NADH dehydrogenase (ubiquinone) complex I, assembly factor 3 (NDUFAF3), Equus caballus

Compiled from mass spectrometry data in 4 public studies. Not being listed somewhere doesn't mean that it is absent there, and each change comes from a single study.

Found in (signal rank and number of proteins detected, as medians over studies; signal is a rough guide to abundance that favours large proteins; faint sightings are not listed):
left ventricle — no. 1500 of 4500 (1 study)
right ventricle — no. 1600 of 4600 (1 study)
right atrium — no. 1700 of 4800 (1 study)
left atrium — no. 1800 of 3100 (3 studies, 1300 to 2100)
superficial digital flexor tendon — no. 2800 of 4600 (1 study)